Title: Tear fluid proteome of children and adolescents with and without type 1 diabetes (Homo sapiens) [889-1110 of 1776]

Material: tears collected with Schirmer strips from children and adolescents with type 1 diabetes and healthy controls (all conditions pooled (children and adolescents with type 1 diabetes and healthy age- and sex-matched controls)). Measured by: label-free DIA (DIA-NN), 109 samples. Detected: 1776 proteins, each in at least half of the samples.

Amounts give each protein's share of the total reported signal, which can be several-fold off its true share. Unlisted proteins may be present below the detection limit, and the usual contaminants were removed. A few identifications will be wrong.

Gene	Accession	Abundance (ppm)	Seen in
DAG1	Q14118	18	103/109
APOB	P04114	18	91/109
PTGES	O14684	18	87/109
RPL11	P62913	18	105/109
PSMC4	P43686	18	89/109
ARG1	P05089	18	96/109
SNX6	Q9UNH7	18	102/109
NEU1	Q99519	18	106/109
C1QTNF1	Q9BXJ1	18	97/109
COL6A1	P12109	18	109/109
GGH	Q92820	18	105/109
GALK1	P51570	18	95/109
EIF5	P55010	18	91/109
DCXR	Q7Z4W1	17	102/109
NUCB1	Q02818	17	106/109
BBOX1	O75936	17	94/109
RPL8	P62917	17	94/109
ARHGAP1	Q07960	17	100/109
HUWE1	Q7Z6Z7	17	87/109
HARS1	P12081	17	96/109
SRP14	P37108	17	81/109
RPL35A	P18077	17	89/109
SEC24C	P53992	17	79/109
RPL13	P26373	17	103/109
EEF1B2	P24534	17	101/109
GNAS	Q5JWF2	17	97/109
SERPINB6	P35237	17	96/109
YARS1	P54577	17	102/109
ENOPH1	Q9UHY7	17	90/109
DNM2	P50570	17	102/109
GART	P22102	17	95/109
AP2A1	O95782	17	83/109
SOD2	P04179	17	94/109
UBL5	Q9BZL1	17	82/109
PHPT1	Q9NRX4	17	101/109
NCL	P19338	17	93/109
AKR1B1	P15121	17	89/109
CD46	P15529	17	94/109
VAT1	Q99536	17	99/109
TLN1	Q9Y490	17	100/109
IGFBP5	P24593	17	87/109
HNRNPL	P14866	17	86/109
PSMB6	P28072	17	101/109
SERPINI1	Q99574	17	105/109
PLP1	P60201	17	109/109
FUCA1	P04066	16	102/109
PPP3CA	Q08209	16	104/109
IGHV1-2	P23083	16	96/109
DDX3X	O00571	16	105/109
C4BPA	P04003	16	93/109
STRAP	Q9Y3F4	16	98/109
EIF2S3	P41091	16	105/109
GMPPA	Q96IJ6	16	105/109
ATP2A2	P16615	16	83/109
LRRC47	Q8N1G4	16	100/109
DARS1	P14868	16	100/109
PROB1	E7EW31	16	85/109
HSPE1	P61604	16	88/109
RPL31	P62899	16	92/109
TUFM	P49411	16	93/109
IGHV3OR16-13	A0A075B7E8	16	94/109
CXCL10	P02778	16	103/109
STEAP4	Q687X5	16	104/109
KIF5C/KIF5B/KIF5A	O60282	16	97/109
COCH	O43405	16	90/109
SH3BGRL	O75368	16	100/109
GLUD1/GLUD2	P00367	16	103/109
GNPTG	Q9UJJ9	16	106/109
EIF4E	P06730	16	96/109
PSMD4	P55036	16	100/109
UBE2Z	Q9H832	16	88/109
SNF8	Q96H20	16	88/109
SQOR	Q9Y6N5	16	88/109
OS9	Q13438	16	102/109
ACO2	Q99798	16	108/109
ACTN1	P12814	16	98/109
TARS1	P26639	16	100/109
ETHE1	O95571	16	81/109
RPS11	P62280	16	93/109
RAB5B	P61020	16	72/109
CYRIB	Q9NUQ9	16	76/109
DDX1	Q92499	16	90/109
ALPL	P05186	16	87/109
DDX39B	Q13838	16	100/109
DDAH1	O94760	16	92/109
ABI1	Q8IZP0	16	95/109
SUMO2	P61956	16	82/109
FKBP3	Q00688	15	95/109
TJP2	Q9UDY2	15	93/109
RABGGTA	Q92696	15	92/109
COTL1	Q14019	15	95/109
PPP1R7	Q15435	15	98/109
YBX1	P67809	15	97/109
RPL26	P61254	15	81/109
MYDGF	Q969H8	15	101/109
IGHV3-16	A0A0C4DH30	15	81/109
CAMK2D	Q13557	15	84/109
EIF3B	P55884	15	91/109
NAXE	Q8NCW5	15	99/109
RPL10	P27635	15	85/109
FAM3D	Q96BQ1	15	89/109
RAB2A	P61019	15	92/109
IGFBP3	P17936	15	92/109
XRCC6	P12956	15	89/109
BAIAP2	Q9UQB8	15	104/109
HDGF	P51858	15	79/109
SPTBN2	O15020	15	77/109
UBXN1	Q04323	15	85/109
LIMA1	Q9UHB6	15	81/109
TSG101	Q99816	15	74/109
GPX4	P36969	15	92/109
CD82	P27701	15	77/109
B4GALT1	P15291	15	103/109
CHMP4A	Q9BY43	15	83/109
SHANK3	Q9BYB0	15	57/109
IGLV5-52	A0A0A0MRZ9	15	81/109
USP14	P54578	15	86/109
DPP7	Q9UHL4	15	92/109
ABCE1	P61221	15	61/109
SYNGR2	O43760	15	93/109
MACROH2A1	O75367	15	76/109
CA8	P35219	15	82/109
PAK2	Q13177	15	89/109
TPPP	O94811	15	78/109
SNX5	Q9Y5X3	15	83/109
TNFSF10	P50591	15	101/109
ADGRV1	Q8WXG9	15	82/109
CD44	P16070	15	100/109
GALNT2	Q10471	15	105/109
OSBP	P22059	15	98/109
CAPN5	O15484	15	90/109
CTNNA2/CTNNA1	P26232	15	85/109
ARF5	P84085	15	96/109
SNRPGP15/SNRPG	A8MWD9	15	96/109
CES1	P23141	14	71/109
GSPT1	P15170	14	94/109
SUMF2	Q8NBJ7	14	105/109
RPS23	P62266	14	91/109
MYH10/MYH14	P35580	14	81/109
VPS26A	O75436	14	97/109
ATP5MG	O75964	14	85/109
GYG1	P46976	14	97/109
WBP2	Q969T9	14	92/109
CA2	P00918	14	106/109
EIF4A2	Q14240	14	84/109
CASP7	P55210	14	93/109
ADGRG6	Q86SQ4	14	101/109
LGMN	Q99538	14	99/109
PITPNB	P48739	14	104/109
TXNDC5	Q8NBS9	14	100/109
HLA-C	P10321	14	66/109
GLIPR2	Q9H4G4	14	97/109
CRNN	Q9UBG3	14	94/109
SULT1A1	P50225	14	91/109
SERBP1	Q8NC51	14	88/109
NIT1	Q86X76	14	94/109
GBE1	Q04446	14	88/109
GOT2	P00505	14	102/109
SSB	P05455	14	88/109
RPL3	P39023	14	92/109
AGRN	O00468	14	78/109
FOLR1	P15328	14	89/109
IGHV3-73	A0A0B4J1V6	14	102/109
MAP2K1	Q02750	14	89/109
RPL7A	P62424	14	84/109
PPP1CA	P62136	14	94/109
RPL4	P36578	14	95/109
ADRM1	Q16186	14	97/109
PRRC1	Q96M27	14	89/109
THBS1	P07996	14	99/109
NACA	E9PAV3	14	99/109
GCNT3	O95395	14	104/109
HMGCS1	Q01581	14	81/109
UBA7	P41226	14	88/109
MPST	P25325	14	90/109
NUDT5	Q9UKK9	14	73/109
GPHN	Q9NQX3	13	83/109
CRABP2	P29373	13	94/109
HBA1	P69905	13	106/109
ECHDC1	Q9NTX5	13	82/109
SCRN1	Q12765	13	95/109
HADHB	P55084	13	96/109
C1QA	P02745	13	88/109
PRKAG1	P54619	13	89/109
CNN2	Q99439	13	100/109
IL18	Q14116	13	100/109
HADHA	P40939	13	82/109
RBX1	P62877	13	98/109
PTGR2	Q8N8N7	13	80/109
ALDH3A2	P51648	13	83/109
RANBP1	P43487	13	82/109
AP2M1	Q96CW1	13	91/109
PSMD11	O00231	13	102/109
KIF21A	Q7Z4S6	13	100/109
ASL	P04424	13	88/109
DDB1	Q16531	13	95/109
GNG5	P63218	13	87/109
RPL28	P46779	13	98/109
DCUN1D1	Q96GG9	13	95/109
ISG15	P05161	13	70/109
PPIL1	Q9Y3C6	13	81/109
C1GALT1C1	Q96EU7	13	99/109
SEC23B	Q15437	13	80/109
RBP4	P02753	13	84/109
HK1	P19367	13	91/109
STAU1	O95793	13	106/109
TMED2	Q15363	13	79/109
DNPH1	O43598	13	99/109
PPA2	Q9H2U2	13	82/109
AFM	P43652	13	89/109
SLC44A2	Q8IWA5	13	87/109
EWSR1	Q01844	13	65/109
GALNT1	Q10472	13	95/109
PSMD7	P51665	13	83/109
TAPBP	O15533	13	78/109
DECR1	Q16698	13	90/109
KARS1	Q15046	13	95/109
HNRNPDL	O14979	13	73/109
UBA5	Q9GZZ9	13	94/109
RSU1	Q15404	13	74/109
UBA6	A0AVT1	13	90/109
XRCC5	P13010	13	86/109